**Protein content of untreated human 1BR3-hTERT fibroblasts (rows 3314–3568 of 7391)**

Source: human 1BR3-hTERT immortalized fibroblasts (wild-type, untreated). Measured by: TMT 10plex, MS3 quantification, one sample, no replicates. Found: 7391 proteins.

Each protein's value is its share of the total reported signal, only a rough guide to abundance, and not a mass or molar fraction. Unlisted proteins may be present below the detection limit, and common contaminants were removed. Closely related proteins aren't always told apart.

Gene	Name	Share (ppm)
PHPT1	14 kDa phosphohistidine phosphatase	69
SUMF2	Inactive C-alpha-formylglycine-generating enzyme 2	69
TDP1	Tyrosyl-DNA phosphodiesterase 1	69
MECR	Enoyl-[acyl-carrier-protein] reductase, mitochondrial	69
PSMG1	Proteasome assembly chaperone 1	69
GTF2B	Transcription initiation factor IIB	69
ERAL1	GTPase Era, mitochondrial	69
CIC	Protein capicua homolog	69
COMMD3	COMM domain-containing protein 3	69
PPP4C	Serine/threonine-protein phosphatase 4 catalytic subunit	69
HACL1	2-hydroxyacyl-CoA lyase 1	69
ZHX3	Zinc fingers and homeoboxes protein 3	69
ZNF800	Zinc finger protein 800	69
TBC1D10A	TBC1 domain family member 10A	69
DUS3L	tRNA-dihydrouridine(47) synthase [NAD(P)(+)]-like	69
FGF2	Fibroblast growth factor 2	69
PAIP1	Polyadenylate-binding protein-interacting protein 1	69
ATP6V0A1	V-type proton ATPase 116 kDa subunit a 1	69
CDCA3	Cell division cycle-associated protein 3	69
LSM2	U6 snRNA-associated Sm-like protein LSm2	69
SLC7A11	Cystine/glutamate transporter	68
AKT2	RAC-beta serine/threonine-protein kinase	68
PIGT	GPI-anchor transamidase component PIGT	68
SLC33A1	Acetyl-coenzyme A transporter 1	68
MAPKAPK3	MAP kinase-activated protein kinase 3	68
IKBKG	NF-kappa-B essential modulator	68
MICOS13	MICOS complex subunit MIC13	68
PLXNA1	Plexin-A1	68
EML1	Echinoderm microtubule-associated protein-like 1	68
TCF20	Transcription factor 20	68
MTCH2	Mitochondrial carrier homolog 2	68
ABHD12	Lysophosphatidylserine lipase ABHD12	68
SSR4	Translocon-associated protein subunit delta	68
CETN2	Centrin-2	68
PEX3	Peroxisomal biogenesis factor 3	68
CPS1	Carbamoyl-phosphate synthase [ammonia], mitochondrial	68
GORASP2	Golgi reassembly-stacking protein 2	68
PRTFDC1	Phosphoribosyltransferase domain-containing protein 1	68
GNPDA1	Glucosamine-6-phosphate deaminase 1	68
HMGA2	High mobility group protein HMGI-C	68
ANK2	Ankyrin-2	68
LZTFL1	Leucine zipper transcription factor-like protein 1	68
SRA1	Steroid receptor RNA activator 1	68
TGFBR2	TGF-beta receptor type-2	68
ISCU	Iron-sulfur cluster assembly enzyme ISCU	68
SNAPIN	SNARE-associated protein Snapin	68
PDCD10	Programmed cell death protein 10	68
CD81	CD81 antigen	68
PPP2R5E	Serine/threonine-protein phosphatase 2A 56 kDa regulatory subunit epsilon isoform	67
DNAJC1	DnaJ homolog subfamily C member 1	67
SNX4	Sorting nexin-4	67
PPM1B	Protein phosphatase 1B	67
ARMC8	Armadillo repeat-containing protein 8	67
DAPK3	Death-associated protein kinase 3	67
ZMYM3	Zinc finger MYM-type protein 3	67
CPSF4	Cleavage and polyadenylation specificity factor subunit 4	67
CDC42EP4	Cdc42 effector protein 4	67
CISD2	CDGSH iron-sulfur domain-containing protein 2	67
DCTPP1	dCTP pyrophosphatase 1	67
NCBP2	Nuclear cap-binding protein subunit 2	67
NDUFAF7	Protein arginine methyltransferase NDUFAF7, mitochondrial	67
CGGBP1	CGG triplet repeat-binding protein 1	67
RP2	Protein XRP2	67
MAVS	Mitochondrial antiviral-signaling protein	67
PCCA	Propionyl-CoA carboxylase alpha chain, mitochondrial	67
PTCD1	Pentatricopeptide repeat-containing protein 1, mitochondrial	67
PNISR	Arginine/serine-rich protein PNISR	67
SNIP1	Smad nuclear-interacting protein 1	67
PIK3R1	Phosphatidylinositol 3-kinase regulatory subunit alpha	67
MOB1B	MOB kinase activator 1B	67
EXOC6B	Exocyst complex component 6B	67
GNB4	Guanine nucleotide-binding protein subunit beta-4	67
CENPB	Major centromere autoantigen B	67
DNAJC21	DnaJ homolog subfamily C member 21	67
CASP8	Caspase-8	67
CYB5R1	NADH-cytochrome b5 reductase 1	66
FUT8	Alpha-(1,6)-fucosyltransferase	66
MORF4L1	Mortality factor 4-like protein 1	66
GTF2E1	General transcription factor IIE subunit 1	66
CRAT	Carnitine O-acetyltransferase	66
RND3	Rho-related GTP-binding protein RhoE	66
FOXRED1	FAD-dependent oxidoreductase domain-containing protein 1	66
OXA1L	Mitochondrial inner membrane protein OXA1L	66
CERCAM	Inactive glycosyltransferase 25 family member 3	66
SNX3	Sorting nexin-3	66
SRP19	Signal recognition particle 19 kDa protein	66
Q6ZSR9	Uncharacterized protein FLJ45252	66
NUP43	Nucleoporin Nup43	66
MYH16	Putative uncharacterized protein MYH16	66
NCBP3	Nuclear cap-binding protein subunit 3	66
DPH5	Diphthine methyl ester synthase	66
WNT5A	Protein Wnt-5a	66
CDH11	Cadherin-11	66
ARL8B	ADP-ribosylation factor-like protein 8B	66
PAK1	Serine/threonine-protein kinase PAK 1	66
HIBADH	3-hydroxyisobutyrate dehydrogenase, mitochondrial	66
MRPS2	Small ribosomal subunit protein uS2m	66
RPS27A	Ubiquitin-ribosomal protein eS31 fusion protein	66
DHRS1	Dehydrogenase/reductase SDR family member 1	66
SELENOS	Selenoprotein S	66
PLEKHM2	Pleckstrin homology domain-containing family M member 2	66
SERPINE2	Glia-derived nexin	66
GLRX5	Glutaredoxin-related protein 5, mitochondrial	66
OSGEP	tRNA N6-adenosine threonylcarbamoyltransferase	66
NTAN1	Protein N-terminal asparagine amidohydrolase	66
DCXR	L-xylulose reductase	66
CSTB	Cystatin-B	66
JUND	Transcription factor JunD	66
ORC4	Origin recognition complex subunit 4	66
SHTN1	Shootin-1	66
MXRA7	Matrix-remodeling-associated protein 7	66
SUMO1	Small ubiquitin-related modifier 1	66
TKFC	Triokinase/FMN cyclase	65
MRPL2	Large ribosomal subunit protein uL2m	65
ERGIC3	Endoplasmic reticulum-Golgi intermediate compartment protein 3	65
DPP7	Dipeptidyl peptidase 2	65
GTF2H1	General transcription factor IIH subunit 1	65
SMURF2	E3 ubiquitin-protein ligase SMURF2	65
DPAGT1	UDP-N-acetylglucosamine--dolichyl-phosphate N-acetylglucosaminephosphotransferase	65
LIN7C	Protein lin-7 homolog C	65
STX4	Syntaxin-4	65
MAP4K4	Mitogen-activated protein kinase kinase kinase kinase 4	65
TWIST1	Twist-related protein 1	65
TXNRD2	Thioredoxin reductase 2, mitochondrial	65
LANCL2	LanC-like protein 2	65
VKORC1L1	Vitamin K epoxide reductase complex subunit 1-like protein 1	65
FOSL1	Fos-related antigen 1	65
ARL2	ADP-ribosylation factor-like protein 2	65
MCCC1	Methylcrotonoyl-CoA carboxylase subunit alpha, mitochondrial	65
UBAP1	Ubiquitin-associated protein 1	65
MGST1	Microsomal glutathione S-transferase 1	65
SLAIN2	SLAIN motif-containing protein 2	65
ENDOD1	Endonuclease domain-containing 1 protein	65
CDC26	Anaphase-promoting complex subunit CDC26	65
UQCC1	Ubiquinol-cytochrome c reductase complex assembly factor 1	65
HECTD3	E3 ubiquitin-protein ligase HECTD3	65
TUSC3	Dolichyl-diphosphooligosaccharide--protein glycosyltransferase subunit TUSC3	65
TMEM245	Transmembrane protein 245	65
ZWILCH	Protein zwilch homolog	65
MGAT1	Alpha-1,3-mannosyl-glycoprotein 2-beta-N-acetylglucosaminyltransferase	65
MPG	DNA-3-methyladenine glycosylase	65
TMSB10	Thymosin beta-10	65
SNRPG	Small nuclear ribonucleoprotein G	65
GNG5	Guanine nucleotide-binding protein G(I)/G(S)/G(O) subunit gamma-5	65
MRPS18B	Small ribosomal subunit protein mS40	65
CD47	Leukocyte surface antigen CD47	65
PSMG2	Proteasome assembly chaperone 2	64
SFSWAP	Splicing factor, suppressor of white-apricot homolog	64
FNTA	Protein farnesyltransferase/geranylgeranyltransferase type-1 subunit alpha	64
ANKMY2	Ankyrin repeat and MYND domain-containing protein 2	64
PTK2	Focal adhesion kinase 1	64
LZIC	Protein LZIC	64
SNX8	Sorting nexin-8	64
GPR107	Protein GPR107	64
PYCR1	Pyrroline-5-carboxylate reductase 1, mitochondrial	64
SMYD2	N-lysine methyltransferase SMYD2	64
LRRC8C	Volume-regulated anion channel subunit LRRC8C	64
LRRC57	Leucine-rich repeat-containing protein 57	64
SS18	Protein SSXT	64
ASAH1	Acid ceramidase	64
CENPE	Centromere-associated protein E	64
ALDH3A2	Aldehyde dehydrogenase family 3 member A2	64
BCAT2	Branched-chain-amino-acid aminotransferase, mitochondrial	64
IFIT1	Antiviral innate immune response effector IFIT1	64
ITFG1	T-cell immunomodulatory protein	64
DENND4C	DENN domain-containing protein 4C	64
DAGLB	Diacylglycerol lipase-beta	64
RTN3	Reticulon-3	64
CSNK2B	Casein kinase II subunit beta	64
CD248	Endosialin	64
UBXN6	UBX domain-containing protein 6	64
SPAST	Spastin	64
PPP3CA	Protein phosphatase 3 catalytic subunit alpha	64
TMEM59	Transmembrane protein 59	64
MTHFS	5-formyltetrahydrofolate cyclo-ligase	64
GNPAT	Dihydroxyacetone phosphate acyltransferase	63
CASC3	Protein CASC3	63
KDSR	3-ketodihydrosphingosine reductase	63
LAMP2	Lysosome-associated membrane glycoprotein 2	63
MRPL17	Large ribosomal subunit protein bL17m	63
PSMB8	Proteasome subunit beta type-8	63
NVL	Nuclear valosin-containing protein-like	63
SH3BGRL	Adapter SH3BGRL	63
RASA2	Ras GTPase-activating protein 2	63
TRAM1	Translocating chain-associated membrane protein 1	63
TMEM237	Transmembrane protein 237	63
ABCB10	ATP-binding cassette sub-family B member 10, mitochondrial	63
MTX1	Metaxin-1	63
AAGAB	Alpha- and gamma-adaptin-binding protein p34	63
NDST1	Bifunctional heparan sulfate N-deacetylase/N-sulfotransferase 1	63
WRNIP1	ATPase WRNIP1	63
COMMD7	COMM domain-containing protein 7	63
ACP2	Lysosomal acid phosphatase	63
WLS	Protein wntless homolog	63
ARFIP2	Arfaptin-2	63
DCAF1	DDB1- and CUL4-associated factor 1	63
NMI	N-myc-interactor	63
TMEM33	Transmembrane protein 33	63
HECW2	E3 ubiquitin-protein ligase HECW2	63
ALDH4A1	Delta-1-pyrroline-5-carboxylate dehydrogenase, mitochondrial	63
ENOSF1	Mitochondrial enolase superfamily member 1	63
NSRP1	Nuclear speckle splicing regulatory protein 1	63
NUBP1	Cytosolic Fe-S cluster assembly factor NUBP1	63
SNX27	Sorting nexin-27	63
COG5	Conserved oligomeric Golgi complex subunit 5	62
HAUS6	HAUS augmin-like complex subunit 6	62
TIMELESS	Protein timeless homolog	62
TTYH3	Protein tweety homolog 3	62
DDT	D-dopachrome decarboxylase	62
CAAP1	Caspase activity and apoptosis inhibitor 1	62
ZNF318	Zinc finger protein 318	62
MED12	Mediator of RNA polymerase II transcription subunit 12	62
MOXD1	DBH-like monooxygenase protein 1	62
CYC1	Cytochrome c1, heme protein, mitochondrial	62
SLC19A1	Reduced folate transporter	62
ETHE1	Persulfide dioxygenase ETHE1, mitochondrial	62
ARB2A	Cotranscriptional regulator ARB2A	62
TMEM126A	Transmembrane protein 126A	62
FAM120C	Constitutive coactivator of PPAR-gamma-like protein 2	62
MVB12A	Multivesicular body subunit 12A	62
GALNT1	Polypeptide N-acetylgalactosaminyltransferase 1	62
THOC6	THO complex subunit 6	62
SLC25A20	Mitochondrial carnitine/acylcarnitine carrier protein	62
RARS2	Probable arginine--tRNA ligase, mitochondrial	62
TOMM20	Mitochondrial import receptor subunit TOM20 homolog	62
MRPL49	Large ribosomal subunit protein mL49	62
UBE2Z	Ubiquitin-conjugating enzyme E2 Z	62
UQCRQ	Cytochrome b-c1 complex subunit 8	62
SSU72	RNA polymerase II subunit A C-terminal domain phosphatase SSU72	62
PRORP	Mitochondrial ribonuclease P catalytic subunit	62
SLC25A11	Mitochondrial 2-oxoglutarate/malate carrier protein	62
TMED5	Transmembrane emp24 domain-containing protein 5	62
LIMD1	LIM domain-containing protein 1	62
YY1	Transcriptional repressor protein YY1	62
CHTOP	Chromatin target of PRMT1 protein	62
RPP40	Ribonuclease P protein subunit p40	62
CCDC43	Coiled-coil domain-containing protein 43	62
PON2	Serum paraoxonase/arylesterase 2	62
ATAD1	Outer mitochondrial transmembrane helix translocase	62
SERPINB1	Leukocyte elastase inhibitor	61
PDCD6	Programmed cell death protein 6	61
COMMD4	COMM domain-containing protein 4	61
KIF13A	Kinesin-like protein KIF13A	61
PBRM1	Protein polybromo-1	61
CCDC80	Coiled-coil domain-containing protein 80	61
STRN4	Striatin-4	61
NPM3	Nucleoplasmin-3	61
TXN2	Thioredoxin, mitochondrial	61
GGA1	ADP-ribosylation factor-binding protein GGA1	61
SUPV3L1	ATP-dependent RNA helicase SUPV3L1, mitochondrial	61
GHITM	Growth hormone-inducible transmembrane protein	61
ARMC10	Armadillo repeat-containing protein 10	61
PODXL	Podocalyxin	61
SCAMP1	Secretory carrier-associated membrane protein 1	61
MED14	Mediator of RNA polymerase II transcription subunit 14	61